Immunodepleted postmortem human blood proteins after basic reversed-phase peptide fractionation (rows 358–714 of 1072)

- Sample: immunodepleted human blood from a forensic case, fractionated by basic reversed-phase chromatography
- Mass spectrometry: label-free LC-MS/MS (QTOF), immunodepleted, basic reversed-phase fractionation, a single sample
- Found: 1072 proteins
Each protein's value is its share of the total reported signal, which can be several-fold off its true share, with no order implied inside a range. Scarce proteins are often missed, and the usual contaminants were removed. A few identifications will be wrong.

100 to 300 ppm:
gene name,name
ACLY,ATP-citrate synthase
ADH1A,Alcohol dehydrogenase 1A
ADI1,Acireductone dioxygenase
ALDOC,Fructose-bisphosphate aldolase C
ANPEP,Aminopeptidase N
APOM,Apolipoprotein M
ARHGDIB,Rho GDP-dissociation inhibitor 2
ARPC2,Actin-related protein 2/3 complex subunit 2
ASL,Argininosuccinate lyase
ATOX1,Copper transport protein ATOX1
AZGP1,Zinc-alpha-2-glycoprotein
BCHE,Cholinesterase
C11orf54,Ester hydrolase C11orf54
CFL2,Cofilin-2
CMPK1,UMP-CMP kinase
CORO1A,Coronin-1A
CPPED1,Serine/threonine-protein phosphatase CPPED1
CRLF3,Cytokine receptor-like factor 3
CTH,Cystathionine gamma-lyase
CTSB,Cathepsin B
CYCS,Cytochrome c
DNAJB1,DnaJ homolog subfamily B member 1
DNAJB2,DnaJ homolog subfamily B member 2
EZR,Ezrin
FCGR3A,Low affinity immunoglobulin gamma Fc region receptor III-A
FH,"Fumarate hydratase, mitochondrial"
FUCA1,Tissue alpha-L-fucosidase
G6PD,Glucose-6-phosphate 1-dehydrogenase
GLIPR2,Golgi-associated plant pathogenesis-related protein 1
GSR,"Glutathione reductase, mitochondrial"
H1-5,Histone H1.5
H2BC13/H2BC14/H2BC15/…,Histone H2B type 1-L
HDDC2,5'-deoxynucleotidase HDDC2
HINT1,Adenosine 5'-monophosphoramidase HINT1
HYOU1,Hypoxia up-regulated protein 1
KPNB1,Importin subunit beta-1
LHPP,Phospholysine phosphohistidine inorganic pyrophosphate phosphatase
LSM2,U6 snRNA-associated Sm-like protein LSm2
MMRN1,Multimerin-1
NPM1,Nucleophosmin
NUDT5,ADP-sugar pyrophosphatase
ORM2,Alpha-1-acid glycoprotein 2
PACSIN2,Protein kinase C and casein kinase substrate in neurons protein 2
PAFAH1B3,Platelet-activating factor acetylhydrolase IB subunit alpha1
PLS3,Plastin-3
PSMB3,Proteasome subunit beta type-3
PSMD10,26S proteasome non-ATPase regulatory subunit 10
PSMF1,Proteasome inhibitor PI31 subunit
RAD23A,UV excision repair protein RAD23 homolog A
RBMX,"RNA-binding motif protein, X chromosome"
S100P,Protein S100-P
SERPINB6,Serpin B6
SERPIND1,Heparin cofactor 2
SH3BGRL2,SH3 domain-binding glutamic acid-rich-like protein 2
SNX5,Sorting nexin-5
SPON1,Spondin-1
TMOD3,Tropomodulin-3
TXNRD1,"Thioredoxin reductase 1, cytoplasmic"
UBE2N/UBE2NL,Ubiquitin-conjugating enzyme E2 N
UPB1,Beta-ureidopropionase
USP5,Ubiquitin carboxyl-terminal hydrolase 5
VASP,Vasodilator-stimulated phosphoprotein
VBP1,Prefoldin subunit 3
XRCC6,X-ray repair cross-complementing protein 6
YWHAQ,14-3-3 protein theta

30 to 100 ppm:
gene,protein
ABI3BP,Target of Nesh-SH3
ACAA2,"3-ketoacyl-CoA thiolase, mitochondrial"
ACADVL,"Very long-chain specific acyl-CoA dehydrogenase, mitochondrial"
ACAT1,"Acetyl-CoA acetyltransferase, mitochondrial"
ACAT2,"Acetyl-CoA acetyltransferase, cytosolic"
ACO1,Cytoplasmic aconitate hydratase
ACSL1,Long-chain-fatty-acid--CoA ligase 1
ACTN4,Alpha-actinin-4
ACTR2,Actin-related protein 2
ACTR3,Actin-related protein 3
ADA,Adenosine deaminase
ADD1,Alpha-adducin
ADD2,Beta-adducin
ADK,Adenosine kinase
ADPRS,ADP-ribosylhydrolase ARH3
AFM,Afamin
AFMID,Kynurenine formamidase
AHNAK,Neuroblast differentiation-associated protein AHNAK
AHSA1,Activator of 90 kDa heat shock protein ATPase homolog 1
AKR1B1,Aldo-keto reductase family 1 member B1
AKR1C2,Aldo-keto reductase family 1 member C2
ALDH1L1,Cytosolic 10-formyltetrahydrofolate dehydrogenase
ALDH2,"Aldehyde dehydrogenase, mitochondrial"
ALDH9A1,4-trimethylaminobutyraldehyde dehydrogenase
AMBP,Protein AMBP
ANGPTL3,Angiopoietin-related protein 3
ANP32A/ANP32CP,Acidic leucine-rich nuclear phosphoprotein 32 family member A
ANXA2/ANXA2P2,Annexin A2
ANXA7,Annexin A7
APCS,Serum amyloid P-component
APEX1,DNA repair nuclease/redox regulator APEX1
APOH,Beta-2-glycoprotein 1
APRT,Adenine phosphoribosyltransferase
ARHGDIA,Rho GDP-dissociation inhibitor 1
ARMT1,Damage-control phosphatase ARMT1
ARPC3,Actin-related protein 2/3 complex subunit 3
ASAP1,"Arf-GAP with SH3 domain, ANK repeat and PH domain-containing protein 1"
ATP6V1A,V-type proton ATPase catalytic subunit A
ATRN,Attractin
BIN2,Bridging integrator 2
BOLA2,BolA-like protein 2
BPNT1,"3'(2'),5'-bisphosphate nucleotidase 1"
BTF3,Transcription factor BTF3
C4A,Complement C4-A
CADM1,Cell adhesion molecule 1
CAPNS1,Calpain small subunit 1
CAPZA2,F-actin-capping protein subunit alpha-2
CCT8,T-complex protein 1 subunit theta
CD109,CD109 antigen
CDC37,Hsp90 co-chaperone Cdc37
CDH1,Cadherin-1
CDH13,Cadherin-13
CDH2,Cadherin-2
CFD,Complement factor D
CHL1,Neural cell adhesion molecule L1-like protein
CHMP1B,Charged multivesicular body protein 1b
CLIC2,Chloride intracellular channel protein 2
CLN3,Battenin
CMBL,Carboxymethylenebutenolidase homolog
CNDP2,Cytosolic non-specific dipeptidase
CNRIP1,CB1 cannabinoid receptor-interacting protein 1
COL6A1,Collagen alpha-1(VI) chain
COMP,Cartilage oligomeric matrix protein
CORO1C,Coronin-1C
CPB2,Carboxypeptidase B2
CPN1,Carboxypeptidase N catalytic chain
CRK,Adapter molecule crk
CTSD,Cathepsin D
CTSH,Pro-cathepsin H
CTSL,Procathepsin L
CUL1,Cullin-1
DAG1,Dystroglycan 1
DBNL,Drebrin-like protein
DCN,Decorin
DERA,Deoxyribose-phosphate aldolase
DIAPH1,Protein diaphanous homolog 1
DNAJC9,DnaJ homolog subfamily C member 9
DPP3,Dipeptidyl peptidase 3
DSG2,Desmoglein-2
EHD1,EH domain-containing protein 1
EHD3,EH domain-containing protein 3
EIF2S1,Eukaryotic translation initiation factor 2 subunit 1
EIF3D,Eukaryotic translation initiation factor 3 subunit D
EIF4A1,Eukaryotic initiation factor 4A-I
EIF4E,Eukaryotic translation initiation factor 4E
EIF4G1,Eukaryotic translation initiation factor 4 gamma 1
ELOC,Elongin-C
EML2,Echinoderm microtubule-associated protein-like 2
ENPP2,Autotaxin
F12,Coagulation factor XII
F9,Coagulation factor IX
FCGBP,IgGFc-binding protein
FDPS,Farnesyl pyrophosphate synthase
FERMT3,Fermitin family homolog 3
FHIT,Bis(5'-adenosyl)-triphosphatase
FLNC,Filamin-C
FLT4,Vascular endothelial growth factor receptor 3
FTCD,Formimidoyltransferase-cyclodeaminase
FUCA2,Plasma alpha-L-fucosidase
GAA,Lysosomal alpha-glucosidase
GALM,Galactose mutarotase
GGH,Gamma-glutamyl hydrolase
GLRX,Glutaredoxin-1
GLUD1,"Glutamate dehydrogenase 1, mitochondrial"
GNMT,Glycine N-methyltransferase
GNPNAT1,Glucosamine 6-phosphate N-acetyltransferase
GNS,N-acetylglucosamine-6-sulfatase
GPD1,"Glycerol-3-phosphate dehydrogenase [NAD(+)], cytoplasmic"
GPT,Alanine aminotransferase 1
GPX1,Glutathione peroxidase 1
GPX3,Glutathione peroxidase 3
GPX4,Phospholipid hydroperoxide glutathione peroxidase GPX4
GSS,Glutathione synthetase
GSTM2,Glutathione S-transferase Mu 2
GSTT1,Glutathione S-transferase theta-1
H1-10,Histone H1.10
H1-3,Histone H1.3
HADH,"Hydroxyacyl-coenzyme A dehydrogenase, mitochondrial"
HDHD2,Haloacid dehalogenase-like hydrolase domain-containing protein 2
HEXA,Beta-hexosaminidase subunit alpha
HEXB,Beta-hexosaminidase subunit beta
HMGB2,High mobility group protein B2
HNRNPA1/HNRNPA1L2,Heterogeneous nuclear ribonucleoprotein A1
HNRNPA3,Heterogeneous nuclear ribonucleoprotein A3
HNRNPAB,Heterogeneous nuclear ribonucleoprotein A/B
HNRNPD,Heterogeneous nuclear ribonucleoprotein D0
HNRNPF,Heterogeneous nuclear ribonucleoprotein F
HNRNPK,Heterogeneous nuclear ribonucleoprotein K
HNRNPL,Heterogeneous nuclear ribonucleoprotein L
HNRNPR,Heterogeneous nuclear ribonucleoprotein R
HRG,Histidine-rich glycoprotein
HSP90AB1,Heat shock protein HSP 90-beta
HSPA9,"Stress-70 protein, mitochondrial"
HSPE1,"10 kDa heat shock protein, mitochondrial"
HSPH1,Heat shock protein 105 kDa
ICAM1,Intercellular adhesion molecule 1
IDE,Insulin-degrading enzyme
IFI16,Gamma-interferon-inducible protein 16
ILF3,Interleukin enhancer-binding factor 3
IQGAP1,Ras GTPase-activating-like protein IQGAP1
ISG20,Interferon-stimulated gene 20 kDa protein
ISOC1,Isochorismatase domain-containing protein 1
IST1,IST1 homolog
KLKB1,Plasma kallikrein
LCAT,Phosphatidylcholine-sterol acyltransferase
LCN2,Neutrophil gelatinase-associated lipocalin
LGALS3,Galectin-3
LGALSL,Galectin-related protein
LRP1,Prolow-density lipoprotein receptor-related protein 1
MACROH2A1,Core histone macro-H2A.1
MAN2B1,Lysosomal alpha-mannosidase
MAPRE1,Microtubule-associated protein RP/EB family member 1
MASP2,Mannan-binding lectin serine protease 2
MAT2A/MAT1A,S-adenosylmethionine synthase isoform type-2
MBL2,Mannose-binding protein C
MET,Hepatocyte growth factor receptor
Mgu,Uroporphyrinogen-III synthase
MPI,Mannose-6-phosphate isomerase
MRI1,Methylthioribose-1-phosphate isomerase
MVD,Diphosphomevalonate decarboxylase
MYH14,Myosin-14
MYL4,Myosin light chain 4
MYL6,Myosin light polypeptide 6
NACA,Nascent polypeptide-associated complex subunit alpha
NAGK,N-acetyl-D-glucosamine kinase
NANS,N-acetylneuraminate-9-phosphate synthase
NCF1C/NCF1/NCF1B,Putative neutrophil cytosol factor 1C
NHERF1,Na(+)/H(+) exchange regulatory cofactor NHE-RF1
NPC2,NPC intracellular cholesterol transporter 2
NPEPL1,Probable aminopeptidase NPEPL1
NPL,N-acetylneuraminate lyase
NRP1,Neuropilin-1
NRP2,Neuropilin-2
NT5C3A,Cytosolic 5'-nucleotidase 3A
NUDCD2,NudC domain-containing protein 2
NYNRIN,Protein NYNRIN
OXSR1,Serine/threonine-protein kinase OSR1
PAK2,Serine/threonine-protein kinase PAK 2
PCDH1,Protocadherin-1
PDCD6IP,Programmed cell death 6-interacting protein
PDIA6,Protein disulfide-isomerase A6
PDLIM1,PDZ and LIM domain protein 1
PEPD,Xaa-Pro dipeptidase
PFDN1,Prefoldin subunit 1
PFDN5,Prefoldin subunit 5
PFDN6,Prefoldin subunit 6
PGM1,Phosphoglucomutase-1
PGM2L1,"Glucose 1,6-bisphosphate synthase"
PIR,Pirin
PKLR,Pyruvate kinase PKLR
PON1,Serum paraoxonase/arylesterase 1
PPA1,Inorganic pyrophosphatase
PPCS,Phosphopantothenate--cysteine ligase
PPM1F,Protein phosphatase 1F
PPME1,Protein phosphatase methylesterase 1
PREP,Prolyl endopeptidase
PRKCSH,Glucosidase 2 subunit beta
PROC,Vitamin K-dependent protein C
PROZ,Vitamin K-dependent protein Z
PRPS1/PRPS1L1,Ribose-phosphate pyrophosphokinase 1
PRPSAP2,Phosphoribosyl pyrophosphate synthase-associated protein 2
PSMB6,Proteasome subunit beta type-6
PSMB8,Proteasome subunit beta type-8
PSMC6,26S proteasome regulatory subunit 10B
PSMD2,26S proteasome non-ATPase regulatory subunit 2
PSMD9,26S proteasome non-ATPase regulatory subunit 9
PSMG1,Proteasome assembly chaperone 1
PSMG3,Proteasome assembly chaperone 3
PTGDS,Prostaglandin-H2 D-isomerase
PTGES3,Prostaglandin E synthase 3
PTPA,Serine/threonine-protein phosphatase 2A activator
PTPN11,Tyrosine-protein phosphatase non-receptor type 11
PTPRB,Receptor-type tyrosine-protein phosphatase beta
PTPRM,Receptor-type tyrosine-protein phosphatase mu
PVR,Poliovirus receptor
PYGL,"Glycogen phosphorylase, liver form"
RAB11B/RAB11A,Ras-related protein Rab-11B
RAB1B/RAB1A,Ras-related protein Rab-1B
RAN,GTP-binding nuclear protein Ran
RANBP1,Ran-specific GTPase-activating protein
RDX,Radixin
REXO2,"Oligoribonuclease, mitochondrial"
RFESD,Rieske domain-containing protein
RGN,Regucalcin
RNH1,Ribonuclease inhibitor
RNPEP,Aminopeptidase B
RPE,Ribulose-phosphate 3-epimerase
RPLP0/RPLP0P6,Large ribosomal subunit protein uL10
RPLP2,Large ribosomal subunit protein P2
S100A1,Protein S100-A1
S100A6,Protein S100-A6
SCRN3,Secernin-3
SEC14L2,SEC14-like protein 2
SEC14L4,SEC14-like protein 4
SERPINA1,Alpha-1-antitrypsin
SERPINB10,Serpin B10
SERPINB9,Serpin B9
SH3BGRL,Adapter SH3BGRL
SHPK,Sedoheptulokinase
SKAP2,Src kinase-associated phosphoprotein 2
SKP1,S-phase kinase-associated protein 1
SND1,Staphylococcal nuclease domain-containing protein 1
SNX2,Sorting nexin-2
SOD2,"Superoxide dismutase [Mn], mitochondrial"
SPARCL1,SPARC-like protein 1
SPTBN1,"Spectrin beta chain, non-erythrocytic 1"
SRXN1,Sulfiredoxin-1
SSB,Lupus La protein
STAM,Signal transducing adapter molecule 1
SYNCRIP,Heterogeneous nuclear ribonucleoprotein Q
TAGLN,Transgelin
TARS1,"Threonine--tRNA ligase 1, cytoplasmic"
TBCB,Tubulin-folding cofactor B
TF,Serotransferrin
TGFBI,Transforming growth factor-beta-induced protein ig-h3
THOP1,Thimet oligopeptidase
TIE1,Tyrosine-protein kinase receptor Tie-1
TIPRL,TIP41-like protein
TMPO,"Lamina-associated polypeptide 2, isoforms beta/gamma"
TNC,Tenascin
TPD52,Tumor protein D52
TPP2,Tripeptidyl-peptidase 2
TPT1,Translationally-controlled tumor protein
TSNAX,Translin-associated protein X
TST,Thiosulfate sulfurtransferase
TTR,Transthyretin
TWF2,Twinfilin-2
TXNDC17,Thioredoxin domain-containing protein 17
UBAC1,Ubiquitin-associated domain-containing protein 1
UBE2K,Ubiquitin-conjugating enzyme E2 K
UFM1,Ubiquitin-fold modifier 1
USP15,Ubiquitin carboxyl-terminal hydrolase 15
VAPB,Vesicle-associated membrane protein-associated protein B/C
VCAN,Versican core protein
VNN1,Pantetheinase
XPNPEP1,Xaa-Pro aminopeptidase 1
XRCC5,X-ray repair cross-complementing protein 5
YARS1,"Tyrosine--tRNA ligase, cytoplasmic"
YWHAG,14-3-3 protein gamma

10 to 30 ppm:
gene,protein
AIDA,"Axin interactor, dorsalization-associated protein"
APOC3,Apolipoprotein C-III
CARS1,"Cysteine--tRNA ligase, cytoplasmic"
CRP,C-reactive protein
CTBS,Di-N-acetylchitobiase
CYB5R3,NADH-cytochrome b5 reductase 3
EIF6,Eukaryotic translation initiation factor 6
FAM114A2,Protein FAM114A2
GCA,Grancalcin
HNRNPC,Heterogeneous nuclear ribonucleoproteins C1/C2
KHDRBS1,"KH domain-containing, RNA-binding, signal transduction-associated protein 1"
NT5DC1,5'-nucleotidase domain-containing protein 1
STK26,Serine/threonine-protein kinase 26